## ATP synthase subunit a (atpB), Zymomonas mobilis [Q5NPR9]

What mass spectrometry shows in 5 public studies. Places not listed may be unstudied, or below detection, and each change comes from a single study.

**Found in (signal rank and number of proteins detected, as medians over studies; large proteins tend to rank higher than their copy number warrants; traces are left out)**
• cultured cells: rank 870 of 1600 (4 studies, 340 to 1100)

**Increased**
• oxygen exposure for 15 min vs anaerobic time zero [Zymomonas mobilis ZM4 cultures in minimal glucose medium]: 1.5-fold (n=3)
• 50% hydrolysate vs minimal medium [Zymomonas mobilis ZM4 cultures grown anaerobically]: 1.6-fold (n=3)
• 100% hydrolysate vs minimal medium [Zymomonas mobilis ZM4 cultures grown anaerobically]: 3.1-fold (n=3)

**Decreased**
• 6 h vs first sample during ammonium-limited shift to N2 fixation [anaerobic minimal-medium cultures of Zymomonas mobilis ZM4 grown on glucose]: 1.8-fold (n=3)